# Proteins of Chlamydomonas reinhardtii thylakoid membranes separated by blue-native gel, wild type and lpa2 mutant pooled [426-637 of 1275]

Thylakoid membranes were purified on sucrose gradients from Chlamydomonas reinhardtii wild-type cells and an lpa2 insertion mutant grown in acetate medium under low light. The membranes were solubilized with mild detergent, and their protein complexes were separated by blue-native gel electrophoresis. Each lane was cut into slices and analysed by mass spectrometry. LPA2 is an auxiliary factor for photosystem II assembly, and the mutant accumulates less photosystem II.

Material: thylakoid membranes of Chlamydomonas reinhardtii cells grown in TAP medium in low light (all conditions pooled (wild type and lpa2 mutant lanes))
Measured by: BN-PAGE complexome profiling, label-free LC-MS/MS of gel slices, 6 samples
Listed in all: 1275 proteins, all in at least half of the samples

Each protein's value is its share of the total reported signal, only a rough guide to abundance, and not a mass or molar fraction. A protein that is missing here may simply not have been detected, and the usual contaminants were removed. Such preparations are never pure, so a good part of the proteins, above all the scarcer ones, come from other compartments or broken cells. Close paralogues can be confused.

{"gene": "CHLRE_06g278195v5", "description": "Uncharacterized protein", "amount (ppm)": 90, "seen in": "6/6"}
{"gene": "CHLRE_03g194350v5", "description": "Proton pump-interactor 1", "amount (ppm)": 89, "seen in": "6/6"}
{"gene": "Cre-1.g2717009.t1.p1", "description": "", "amount (ppm)": 89, "seen in": "6/6"}
{"gene": "CHLRE_06g278800v5", "description": "Uncharacterized protein", "amount (ppm)": 87, "seen in": "6/6"}
{"gene": "Cre-1.g2716962.t1.p1", "description": "", "amount (ppm)": 86, "seen in": "6/6"}
{"gene": "RPL14", "description": "", "amount (ppm)": 86, "seen in": "6/6"}
{"gene": "MES1", "description": "", "amount (ppm)": 86, "seen in": "6/6"}
{"gene": "RPL7", "description": "", "amount (ppm)": 85, "seen in": "6/6"}
{"gene": "STT7", "description": "Serine/threonine-protein kinase stt7, chloroplastic", "amount (ppm)": 84, "seen in": "6/6"}
{"gene": "CHLRE_11g467769v5", "description": "Uncharacterized protein", "amount (ppm)": 84, "seen in": "6/6"}
{"gene": "CHLRE_01g047550v5", "description": "Uncharacterized protein", "amount (ppm)": 84, "seen in": "6/6"}
{"gene": "CHLRE_07g319100v5", "description": "Prostaglandin E synthase 2", "amount (ppm)": 84, "seen in": "6/6"}
{"gene": "CHLRE_08g358950v5", "description": "MICOS complex subunit MIC60", "amount (ppm)": 84, "seen in": "6/6"}
{"gene": "CHLRE_11g467350v5", "description": "Acyl-coenzyme A oxidase", "amount (ppm)": 84, "seen in": "6/6"}
{"gene": "CHLRE_17g723650v5", "description": "acetyl-CoA C-acyltransferase", "amount (ppm)": 84, "seen in": "6/6"}
{"gene": "CHLRE_04g220350v5", "description": "V-type proton ATPase subunit a", "amount (ppm)": 83, "seen in": "6/6"}
{"gene": "CHLRE_02g143050v5", "description": "Uncharacterized protein", "amount (ppm)": 83, "seen in": "6/6"}
{"gene": "CHLRE_06g286250v5", "description": "Mitochondrial carrier protein", "amount (ppm)": 82, "seen in": "6/6"}
{"gene": "CHLRE_12g528000v5", "description": "CBS domain-containing protein", "amount (ppm)": 82, "seen in": "6/6"}
{"gene": "CHLRE_03g198850v5", "description": "PsbP C-terminal domain-containing protein", "amount (ppm)": 81, "seen in": "6/6"}
{"gene": "CHLRE_11g468300v5", "description": "Uncharacterized protein", "amount (ppm)": 81, "seen in": "6/6"}
{"gene": "CHLRE_02g108900v5", "description": "EF-hand domain-containing protein", "amount (ppm)": 81, "seen in": "6/6"}
{"gene": "RPL13", "description": "", "amount (ppm)": 81, "seen in": "6/6"}
{"gene": "CHLRE_12g542350v5", "description": "UspA domain-containing protein", "amount (ppm)": 80, "seen in": "6/6"}
{"gene": "CHLRE_14g621751v5", "description": "UTP-monosaccharide-1-phosphate uridylyltransferase", "amount (ppm)": 80, "seen in": "6/6"}
{"gene": "CHLRE_01g024350v5", "description": "Transmembrane 9 superfamily member", "amount (ppm)": 79, "seen in": "6/6"}
{"gene": "ppa1", "description": "Soluble inorganic pyrophosphatase 1, chloroplastic", "amount (ppm)": 78, "seen in": "6/6"}
{"gene": "Cre01.g049950.t1.1", "description": "", "amount (ppm)": 78, "seen in": "6/6"}
{"gene": "CHLI1", "description": "", "amount (ppm)": 78, "seen in": "6/6"}
{"gene": "PRX1", "description": "", "amount (ppm)": 77, "seen in": "6/6"}
{"gene": "CHLRE_10g444800v5", "description": "Uncharacterized protein", "amount (ppm)": 77, "seen in": "6/6"}
{"gene": "CHLRE_07g344400v5", "description": "Phosphoglycerate dehydrogenase", "amount (ppm)": 76, "seen in": "6/6"}
{"gene": "CHLRE_10g439900v5", "description": "Uncharacterized protein", "amount (ppm)": 76, "seen in": "6/6"}
{"gene": "CHLRE_07g333900v5", "description": "Putative NADH:ubiquinone oxidoreductase 12.5 kDa subunit", "amount (ppm)": 75, "seen in": "6/6"}
{"gene": "CHLRE_03g172500v5", "description": "Ubiquinol oxidase", "amount (ppm)": 75, "seen in": "6/6"}
{"gene": "CHLRE_08g384000v5", "description": "Cytochrome P450", "amount (ppm)": 75, "seen in": "6/6"}
{"gene": "CHLRE_16g651923v5", "description": "prolycopene isomerase", "amount (ppm)": 74, "seen in": "6/6"}
{"gene": "CHLRE_06g257450v5", "description": "V-type proton ATPase proteolipid subunit", "amount (ppm)": 74, "seen in": "6/6"}
{"gene": "CHLRE_06g273750v5", "description": "ABC transporter domain-containing protein", "amount (ppm)": 73, "seen in": "6/6"}
{"gene": "CHLRE_09g390615v5", "description": "Fungal lipase-type domain-containing protein", "amount (ppm)": 73, "seen in": "6/6"}
{"gene": "CHLRE_05g230850v5", "description": "Uncharacterized protein", "amount (ppm)": 73, "seen in": "6/6"}
{"gene": "CHLRE_06g303700v5", "description": "Uncharacterized protein", "amount (ppm)": 72, "seen in": "6/6"}
{"gene": "CHLRE_12g493150v5", "description": "Vitamin K epoxide reductase domain-containing protein", "amount (ppm)": 72, "seen in": "6/6"}
{"gene": "Cre10.g430150.t1.2", "description": "", "amount (ppm)": 72, "seen in": "6/6"}
{"gene": "CHLRE_08g378550v5", "description": "Uncharacterized protein", "amount (ppm)": 72, "seen in": "6/6"}
{"gene": "CHLRE_09g402500v5", "description": "V-type proton ATPase subunit a", "amount (ppm)": 71, "seen in": "6/6"}
{"gene": "FHL3", "description": "", "amount (ppm)": 70, "seen in": "6/6"}
{"gene": "CHLRE_09g402775v5", "description": "SPX domain-containing protein", "amount (ppm)": 70, "seen in": "6/6"}
{"gene": "CHLRE_01g048950v5", "description": "Uridine 5'-monophosphate synthase", "amount (ppm)": 69, "seen in": "6/6"}
{"gene": "CHLRE_04g231026v5", "description": "Chromo domain-containing protein", "amount (ppm)": 69, "seen in": "6/6"}
{"gene": "GLN2", "description": "", "amount (ppm)": 68, "seen in": "4/6"}
{"gene": "CHLRE_10g436550v5", "description": "Uncharacterized protein", "amount (ppm)": 67, "seen in": "6/6"}
{"gene": "KAS1", "description": "", "amount (ppm)": 67, "seen in": "6/6"}
{"gene": "CHLRE_07g325734v5", "description": "Nucleoside diphosphate kinase", "amount (ppm)": 67, "seen in": "5/6"}
{"gene": "CHLRE_06g259450v5", "description": "Uncharacterized protein", "amount (ppm)": 66, "seen in": "6/6"}
{"gene": "CHLRE_02g141100v5", "description": "Uncharacterized protein", "amount (ppm)": 66, "seen in": "6/6"}
{"gene": "CHLRE_17g725400v5", "description": "Uncharacterized protein", "amount (ppm)": 66, "seen in": "6/6"}
{"gene": "MME1", "description": "", "amount (ppm)": 65, "seen in": "6/6"}
{"gene": "CHLRE_11g479750v5", "description": "signal-recognition-particle GTPase", "amount (ppm)": 65, "seen in": "6/6"}
{"gene": "CHLRE_01g033550v5", "description": "protein disulfide-isomerase", "amount (ppm)": 65, "seen in": "6/6"}
{"gene": "GBP1", "description": "", "amount (ppm)": 65, "seen in": "6/6"}
{"gene": "HTB1", "description": "Histone H2B.3", "amount (ppm)": 65, "seen in": "5/6"}
{"gene": "CHLRE_12g551900v5", "description": "Uncharacterized protein", "amount (ppm)": 64, "seen in": "6/6"}
{"gene": "CHLRE_16g663900v5", "description": "Porphobilinogen deaminase, chloroplastic", "amount (ppm)": 64, "seen in": "6/6"}
{"gene": "RPL26", "description": "", "amount (ppm)": 62, "seen in": "6/6"}
{"gene": "PDH2", "description": "", "amount (ppm)": 62, "seen in": "6/6"}
{"gene": "PAT1", "description": "", "amount (ppm)": 61, "seen in": "6/6"}
{"gene": "CHLRE_13g569750v5", "description": "WW domain-containing protein", "amount (ppm)": 61, "seen in": "6/6"}
{"gene": "CHLRE_12g493250v5", "description": "cGMP-dependent protein kinase", "amount (ppm)": 61, "seen in": "6/6"}
{"gene": "CHLRE_06g298650v5", "description": "RNA helicase", "amount (ppm)": 61, "seen in": "6/6"}
{"gene": "CHLRE_06g284900v5", "description": "Peptidyl-prolyl cis-trans isomerase", "amount (ppm)": 60, "seen in": "6/6"}
{"gene": "MIP1", "description": "", "amount (ppm)": 60, "seen in": "6/6"}
{"gene": "TAT1", "description": "", "amount (ppm)": 60, "seen in": "6/6"}
{"gene": "CHLRE_03g171350v5", "description": "Translocon Sec61/SecY plug domain-containing protein", "amount (ppm)": 59, "seen in": "6/6"}
{"gene": "CHLRE_04g222700v5", "description": "Elongation factor 3", "amount (ppm)": 59, "seen in": "6/6"}
{"gene": "CHLRE_02g075400v5", "description": "Uncharacterized protein", "amount (ppm)": 58, "seen in": "6/6"}
{"gene": "CHLRE_16g688800v5", "description": "Uncharacterized protein", "amount (ppm)": 57, "seen in": "6/6"}
{"gene": "CHLRE_43g760497v5", "description": "Clp R domain-containing protein", "amount (ppm)": 57, "seen in": "6/6"}
{"gene": "CHLRE_02g088900v5", "description": "Ribosomal protein", "amount (ppm)": 57, "seen in": "6/6"}
{"gene": "CHLRE_09g393543v5", "description": "Uncharacterized protein", "amount (ppm)": 57, "seen in": "5/6"}
{"gene": "CHLRE_03g176250v5", "description": "V-type proton ATPase subunit", "amount (ppm)": 57, "seen in": "6/6"}
{"gene": "OHP1", "description": "", "amount (ppm)": 57, "seen in": "6/6"}
{"gene": "CHLRE_01g036850v5", "description": "Proline dehydrogenase", "amount (ppm)": 57, "seen in": "6/6"}
{"gene": "Cre-2.g801499.t1.p1", "description": "", "amount (ppm)": 57, "seen in": "6/6"}
{"gene": "ZEP1", "description": "", "amount (ppm)": 57, "seen in": "6/6"}
{"gene": "CHLRE_09g404000v5", "description": "Thylakoid lumenal 17.4 kDa protein, chloroplastic", "amount (ppm)": 56, "seen in": "6/6"}
{"gene": "HPT2", "description": "", "amount (ppm)": 55, "seen in": "6/6"}
{"gene": "CHLRE_11g477850v5", "description": "Uncharacterized protein", "amount (ppm)": 55, "seen in": "6/6"}
{"gene": "CHLRE_01g007051v5", "description": "Uncharacterized protein", "amount (ppm)": 55, "seen in": "6/6"}
{"gene": "CHLRE_17g734500v5", "description": "Uncharacterized protein", "amount (ppm)": 55, "seen in": "6/6"}
{"gene": "CHLRE_06g302700v5", "description": "Uncharacterized protein", "amount (ppm)": 55, "seen in": "6/6"}
{"gene": "CHLRE_08g358580v5", "description": "Carbamoyl phosphate synthase arginine-specific large chain, chloroplastic", "amount (ppm)": 55, "seen in": "6/6"}
{"gene": "CHLRE_12g552200v5", "description": "Alpha-1,4 glucan phosphorylase", "amount (ppm)": 53, "seen in": "6/6"}
{"gene": "TIC22", "description": "", "amount (ppm)": 53, "seen in": "6/6"}
{"gene": "CHLRE_01g044400v5", "description": "Uncharacterized protein", "amount (ppm)": 53, "seen in": "6/6"}
{"gene": "CHLRE_06g278188v5", "description": "NADH dehydrogenase [ubiquinone] 1 beta subcomplex subunit 7", "amount (ppm)": 53, "seen in": "6/6"}
{"gene": "CHLRE_12g523300v5", "description": "Dolichyl-diphosphooligosaccharide--protein glycosyltransferase subunit 1", "amount (ppm)": 52, "seen in": "6/6"}
{"gene": "CHLRE_01g047750v5", "description": "60S ribosomal protein L18a", "amount (ppm)": 51, "seen in": "6/6"}
{"gene": "CHLRE_11g467691v5", "description": "Uncharacterized protein", "amount (ppm)": 51, "seen in": "3/6"}
{"gene": "CHLRE_16g657350v5", "description": "Uncharacterized protein", "amount (ppm)": 51, "seen in": "6/6"}
{"gene": "CHLRE_03g164300v5", "description": "Uncharacterized protein", "amount (ppm)": 51, "seen in": "6/6"}
{"gene": "CHLRE_12g554103v5", "description": "Uncharacterized protein", "amount (ppm)": 50, "seen in": "6/6"}
{"gene": "CHLRE_02g078507v5", "description": "Uncharacterized protein", "amount (ppm)": 50, "seen in": "6/6"}
{"gene": "Cre07.g336950.t1.1", "description": "", "amount (ppm)": 50, "seen in": "6/6"}
{"gene": "CHLRE_09g386750v5", "description": "Histidine kinase/HSP90-like ATPase domain-containing protein", "amount (ppm)": 50, "seen in": "6/6"}
{"gene": "CHLRE_05g244901v5", "description": "Mitochondrial putative NADH:ubiquinone oxidoreductase 6.5 kDa subunit", "amount (ppm)": 50, "seen in": "6/6"}
{"gene": "CHLRE_03g192350v5", "description": "Kelch repeat protein", "amount (ppm)": 50, "seen in": "6/6"}
{"gene": "CHLRE_11g469150v5", "description": "Uncharacterized protein", "amount (ppm)": 49, "seen in": "6/6"}
{"gene": "CHLRE_17g727100v5", "description": "GYF domain-containing protein", "amount (ppm)": 49, "seen in": "6/6"}
{"gene": "RPL36", "description": "", "amount (ppm)": 49, "seen in": "6/6"}
{"gene": "CHLRE_08g378750v5", "description": "Uncharacterized protein", "amount (ppm)": 49, "seen in": "6/6"}
{"gene": "CHLRE_16g691450v5", "description": "Uncharacterized protein", "amount (ppm)": 48, "seen in": "6/6"}
{"gene": "CHLRE_02g114600v5", "description": "Peroxiredoxin", "amount (ppm)": 48, "seen in": "6/6"}
{"gene": "CHLRE_03g145247v5", "description": "Uncharacterized protein", "amount (ppm)": 48, "seen in": "6/6"}
{"gene": "HPR1", "description": "", "amount (ppm)": 48, "seen in": "6/6"}
{"gene": "HLIP", "description": "", "amount (ppm)": 47, "seen in": "6/6"}
{"gene": "CHLRE_03g190500v5", "description": "Glucosidase II subunit alpha", "amount (ppm)": 47, "seen in": "6/6"}
{"gene": "RPL35", "description": "", "amount (ppm)": 47, "seen in": "6/6"}
{"gene": "CHLRE_02g107150v5", "description": "Uncharacterized protein", "amount (ppm)": 47, "seen in": "6/6"}
{"gene": "VIP1", "description": "", "amount (ppm)": 46, "seen in": "6/6"}
{"gene": "CHLRE_07g344550v5", "description": "Phosphoglycerate dehydrogenase", "amount (ppm)": 46, "seen in": "5/6"}
{"gene": "CHLRE_16g663200v5", "description": "cGMP-dependent protein kinase", "amount (ppm)": 46, "seen in": "6/6"}
{"gene": "CHLRE_03g201100v5", "description": "AAA+ ATPase domain-containing protein", "amount (ppm)": 45, "seen in": "6/6"}
{"gene": "CHLRE_01g044600v5", "description": "SMP-LTD domain-containing protein", "amount (ppm)": 45, "seen in": "6/6"}
{"gene": "CPN20", "description": "", "amount (ppm)": 45, "seen in": "6/6"}
{"gene": "CHLRE_16g659900v5", "description": "Uncharacterized protein", "amount (ppm)": 45, "seen in": "6/6"}
{"gene": "CHLRE_16g664700v5", "description": "SURF1-like protein", "amount (ppm)": 44, "seen in": "6/6"}
{"gene": "CHLRE_12g514050v5", "description": "glutamate synthase (ferredoxin)", "amount (ppm)": 44, "seen in": "6/6"}
{"gene": "CHLRE_06g276001v5", "description": "Uncharacterized protein", "amount (ppm)": 44, "seen in": "6/6"}
{"gene": "CHLRE_13g592200v5", "description": "glutamate synthase (NADH)", "amount (ppm)": 44, "seen in": "5/6"}
{"gene": "PRKA", "description": "Phosphoribulokinase, chloroplastic", "amount (ppm)": 43, "seen in": "6/6"}
{"gene": "Cre05.g248500.t1.2", "description": "", "amount (ppm)": 43, "seen in": "6/6"}
{"gene": "TRXH", "description": "Thioredoxin H-type", "amount (ppm)": 43, "seen in": "6/6"}
{"gene": "CHLRE_12g524300v5", "description": "Uncharacterized protein", "amount (ppm)": 43, "seen in": "6/6"}
{"gene": "THIC", "description": "", "amount (ppm)": 43, "seen in": "6/6"}
{"gene": "GSA", "description": "Glutamate-1-semialdehyde 2,1-aminomutase, chloroplastic", "amount (ppm)": 43, "seen in": "6/6"}
{"gene": "CHLRE_17g739752v5", "description": "AAA+ ATPase domain-containing protein", "amount (ppm)": 43, "seen in": "6/6"}
{"gene": "CHLRE_12g527550v5", "description": "Uncharacterized protein", "amount (ppm)": 43, "seen in": "6/6"}
{"gene": "CHLRE_13g589167v5", "description": "Uncharacterized protein", "amount (ppm)": 43, "seen in": "6/6"}
{"gene": "CEP1", "description": "", "amount (ppm)": 43, "seen in": "6/6"}
{"gene": "SHMT2", "description": "", "amount (ppm)": 43, "seen in": "6/6"}
{"gene": "CHLRE_17g696850v5", "description": "HVA22-like protein", "amount (ppm)": 42, "seen in": "6/6"}
{"gene": "HEM2", "description": "", "amount (ppm)": 42, "seen in": "6/6"}
{"gene": "CHLRE_01g037200v5", "description": "Uncharacterized protein", "amount (ppm)": 42, "seen in": "6/6"}
{"gene": "CHLRE_01g026900v5", "description": "FAD-binding domain-containing protein", "amount (ppm)": 42, "seen in": "5/6"}
{"gene": "CHLRE_07g323600v5", "description": "DUF3119 family protein", "amount (ppm)": 42, "seen in": "6/6"}
{"gene": "CHLRE_02g095077v5", "description": "CBS domain-containing protein", "amount (ppm)": 42, "seen in": "6/6"}
{"gene": "CHLRE_12g510400v5", "description": "Uncharacterized protein", "amount (ppm)": 41, "seen in": "4/6"}
{"gene": "CHLRE_15g635067v5", "description": "PBP domain-containing protein", "amount (ppm)": 41, "seen in": "6/6"}
{"gene": "CHLRE_12g538700v5", "description": "Letm1 RBD domain-containing protein", "amount (ppm)": 41, "seen in": "6/6"}
{"gene": "PST1", "description": "", "amount (ppm)": 40, "seen in": "6/6"}
{"gene": "CHLRE_09g415950v5", "description": "Large ribosomal subunit protein uL6 alpha-beta domain-containing protein", "amount (ppm)": 40, "seen in": "6/6"}
{"gene": "CHLRE_03g206929v5", "description": "Peptidase M50 domain-containing protein", "amount (ppm)": 40, "seen in": "6/6"}
{"gene": "CHLRE_11g467773v5", "description": "Uncharacterized protein", "amount (ppm)": 40, "seen in": "6/6"}
{"gene": "TPI1", "description": "", "amount (ppm)": 40, "seen in": "6/6"}
{"gene": "CCS1", "description": "Cytochrome c biogenesis protein CCS1, chloroplastic", "amount (ppm)": 40, "seen in": "6/6"}
{"gene": "CHLRE_02g097900v5", "description": "Aspartate aminotransferase", "amount (ppm)": 39, "seen in": "5/6"}
{"gene": "CHLRE_03g206600v5", "description": "dihydroxy-acid dehydratase", "amount (ppm)": 39, "seen in": "6/6"}
{"gene": "CHLRE_03g208000v5", "description": "Single-stranded DNA binding protein Ssb-like OB fold domain-containing protein", "amount (ppm)": 39, "seen in": "6/6"}
{"gene": "CHLRE_11g468550v5", "description": "V-type proton ATPase subunit G", "amount (ppm)": 39, "seen in": "6/6"}
{"gene": "CHLRE_09g402100v5", "description": "Uncharacterized protein", "amount (ppm)": 38, "seen in": "6/6"}
{"gene": "CHLRE_02g079400v5", "description": "Uncharacterized protein", "amount (ppm)": 38, "seen in": "5/6"}
{"gene": "CHLRE_11g474800v5", "description": "Ornithine aminotransferase", "amount (ppm)": 38, "seen in": "6/6"}
{"gene": "CHLRE_16g666050v5", "description": "Saccharopine dehydrogenase NADP binding domain-containing protein", "amount (ppm)": 38, "seen in": "6/6"}
{"gene": "ACK2", "description": "", "amount (ppm)": 37, "seen in": "6/6"}
{"gene": "CGK2", "description": "", "amount (ppm)": 37, "seen in": "6/6"}
{"gene": "PDX1", "description": "", "amount (ppm)": 37, "seen in": "6/6"}
{"gene": "CHLRE_12g517400v5", "description": "Uncharacterized protein", "amount (ppm)": 36, "seen in": "6/6"}
{"gene": "P53498", "description": "Actin", "amount (ppm)": 36, "seen in": "6/6"}
{"gene": "CPN60B2", "description": "", "amount (ppm)": 36, "seen in": "6/6"}
{"gene": "CHLRE_01g034400v5", "description": "6-phosphogluconolactonase", "amount (ppm)": 36, "seen in": "5/6"}
{"gene": "CHLRE_09g393358v5", "description": "Hyaluronan/mRNA-binding protein domain-containing protein", "amount (ppm)": 36, "seen in": "6/6"}
{"gene": "RPL17", "description": "", "amount (ppm)": 35, "seen in": "6/6"}
{"gene": "CHLRE_16g691000v5", "description": "Elongation factor P", "amount (ppm)": 35, "seen in": "6/6"}
{"gene": "APK1", "description": "", "amount (ppm)": 35, "seen in": "5/6"}
{"gene": "CHLRE_12g534700v5", "description": "peptidylprolyl isomerase", "amount (ppm)": 35, "seen in": "6/6"}
{"gene": "CHLRE_09g405450v5", "description": "Uncharacterized protein", "amount (ppm)": 35, "seen in": "6/6"}
{"gene": "CHLRE_08g362900v5", "description": "PsbP C-terminal domain-containing protein", "amount (ppm)": 35, "seen in": "6/6"}
{"gene": "CHLRE_01g043450v5", "description": "Uncharacterized protein", "amount (ppm)": 35, "seen in": "6/6"}
{"gene": "ECT1", "description": "", "amount (ppm)": 35, "seen in": "6/6"}
{"gene": "CHLRE_13g569250v5", "description": "Uncharacterized protein", "amount (ppm)": 34, "seen in": "6/6"}
{"gene": "CHLRE_12g490350v5", "description": "4-hydroxy-3-methylbut-2-en-1-yl diphosphate synthase (ferredoxin), chloroplastic", "amount (ppm)": 34, "seen in": "5/6"}
{"gene": "CHLRE_04g213985v5", "description": "J domain-containing protein", "amount (ppm)": 34, "seen in": "6/6"}
{"gene": "CHLRE_03g171100v5", "description": "Uncharacterized protein", "amount (ppm)": 34, "seen in": "6/6"}
{"gene": "ACA4", "description": "", "amount (ppm)": 34, "seen in": "6/6"}
{"gene": "CHLRE_12g501050v5", "description": "Aldehyde dehydrogenase domain-containing protein", "amount (ppm)": 34, "seen in": "6/6"}
{"gene": "CHLRE_06g274700v5", "description": "Ubiquitin thioesterase OTU", "amount (ppm)": 34, "seen in": "6/6"}
{"gene": "CHLRE_01g020918v5", "description": "Peptidase M16C associated domain-containing protein", "amount (ppm)": 34, "seen in": "6/6"}
{"gene": "CHLRE_16g666334v5", "description": "galactinol--sucrose galactosyltransferase", "amount (ppm)": 34, "seen in": "6/6"}
{"gene": "SEC61B", "description": "", "amount (ppm)": 34, "seen in": "6/6"}
{"gene": "CHLRE_12g503650v5", "description": "Methyltransferase type 11 domain-containing protein", "amount (ppm)": 34, "seen in": "6/6"}
{"gene": "RPL27", "description": "", "amount (ppm)": 34, "seen in": "5/6"}
{"gene": "CHLRE_12g532550v5", "description": "60S ribosomal protein L13a", "amount (ppm)": 33, "seen in": "6/6"}
{"gene": "CHLRE_24g755497v5", "description": "Uncharacterized protein", "amount (ppm)": 33, "seen in": "6/6"}
{"gene": "CHLRE_06g260450v5", "description": "Uncharacterized protein", "amount (ppm)": 33, "seen in": "6/6"}
{"gene": "CHLRE_17g734200v5", "description": "Aminotransferase class I/classII large domain-containing protein", "amount (ppm)": 33, "seen in": "6/6"}
{"gene": "GBLP", "description": "Small ribosomal subunit protein RACK1", "amount (ppm)": 33, "seen in": "6/6"}
{"gene": "CHLRE_17g738050v5", "description": "Uncharacterized protein", "amount (ppm)": 33, "seen in": "6/6"}
{"gene": "POA1", "description": "", "amount (ppm)": 32, "seen in": "3/6"}
{"gene": "CHLRE_01g022500v5", "description": "Uncharacterized protein", "amount (ppm)": 32, "seen in": "6/6"}
{"gene": "TIM44", "description": "", "amount (ppm)": 32, "seen in": "6/6"}
{"gene": "CHLRE_06g308900v5", "description": "Bacterial surface antigen (D15) domain-containing protein", "amount (ppm)": 32, "seen in": "6/6"}
{"gene": "CHLRE_16g685550v5", "description": "Cysteine synthase", "amount (ppm)": 32, "seen in": "6/6"}
{"gene": "CHLRE_13g586050v5", "description": "Thioredoxin domain-containing protein", "amount (ppm)": 32, "seen in": "6/6"}
{"gene": "CHLRE_03g156250v5", "description": "Ysc84 actin-binding domain-containing protein", "amount (ppm)": 32, "seen in": "6/6"}
{"gene": "CHLRE_12g498950v5", "description": "C2 domain-containing protein", "amount (ppm)": 32, "seen in": "6/6"}
{"gene": "SCO1", "description": "", "amount (ppm)": 32, "seen in": "6/6"}
{"gene": "ACA1", "description": "", "amount (ppm)": 31, "seen in": "6/6"}
{"gene": "RPL9", "description": "", "amount (ppm)": 31, "seen in": "6/6"}
{"gene": "RPL6", "description": "", "amount (ppm)": 31, "seen in": "6/6"}
{"gene": "CHLRE_03g146527v5", "description": "glutamate-5-semialdehyde dehydrogenase", "amount (ppm)": 30, "seen in": "6/6"}
{"gene": "CHLRE_12g499350v5", "description": "Uncharacterized protein", "amount (ppm)": 30, "seen in": "6/6"}